# 5-Methoxyindole-3-acetic acid

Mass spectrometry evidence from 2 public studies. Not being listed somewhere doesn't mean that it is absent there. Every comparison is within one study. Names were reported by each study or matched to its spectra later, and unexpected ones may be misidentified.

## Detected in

* urine (Mus musculus with Anaerostipes sp.)  1 study
* urine (Mus musculus with Citrobacter portucalensis)  1 study
* cecal contents (Mus musculus)  1 study
* cecal contents (Mus musculus with Bacteroides thetaiotaomicron with Collinsella aerofaciens with Eubacterium rectale with Parabacteroides distasonis with Edwardsiella tarda)  1 study
* cecal contents (Mus musculus with Bacteroides thetaiotaomicron with Collinsella aerofaciens with Eubacterium rectale with Parabacteroides distasonis with Edwardsiella tarda with Clostridium sporogenes)  1 study
* cecal contents (Mus musculus with Bacteroides thetaiotaomicron)  1 study
* cecal contents (Mus musculus with Clostridium sporogenes)  1 study
* cecal contents (Mus musculus with Citrobacter portucalensis)  1 study
* feces (Mus musculus)  1 study
* feces (Mus musculus with Bacteroides thetaiotaomicron with Collinsella aerofaciens with Eubacterium rectale with Parabacteroides distasonis with Edwardsiella tarda)  1 study
* feces (Mus musculus with Bacteroides thetaiotaomicron with Collinsella aerofaciens with Eubacterium rectale with Parabacteroides distasonis with Edwardsiella tarda with Clostridium sporogenes)  1 study
* feces (Mus musculus with Bacteroides thetaiotaomicron)  1 study
* feces (Mus musculus with Clostridium sporogenes)  1 study
* feces (Mus musculus with Anaerostipes sp.)  1 study
* feces (Mus musculus with Citrobacter portucalensis)  1 study
* urine (Mus musculus)  1 study
* urine (Mus musculus with Bacteroides thetaiotaomicron with Collinsella aerofaciens with Eubacterium rectale with Parabacteroides distasonis with Edwardsiella tarda)  1 study
* urine (Mus musculus with Bacteroides thetaiotaomicron with Collinsella aerofaciens with Eubacterium rectale with Parabacteroides distasonis with Edwardsiella tarda with Clostridium sporogenes)  1 study
* urine (Mus musculus with Bacteroides thetaiotaomicron)  1 study
* urine (Mus musculus with Clostridium sporogenes)  1 study
* cerebral cortex (Rattus norvegicus)  1 study

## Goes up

* feces of adult male Swiss Webster mice | Clostridium sporogenes mono-colonization vs germ-free | 1.9-fold (n=4)

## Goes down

* cecal contents of adult male Swiss Webster mice | six-member bacterial community vs germ-free | 1.8-fold (n=9)
* cecal contents of adult male Swiss Webster mice | conventional microbiota vs germ-free | 2.7-fold (n=3)
* brain cortex of rats | post-stroke depression model vs sham operation | 3.6-fold (n=6)
* feces of adult male Swiss Webster mice | six-member bacterial community vs germ-free | 2.8-fold (n=3)
* feces of adult male Swiss Webster mice | conventional microbiota vs germ-free | 2-fold (n=3)
* urine of adult male Swiss Webster mice | conventional microbiota vs germ-free | 2-fold (n=3)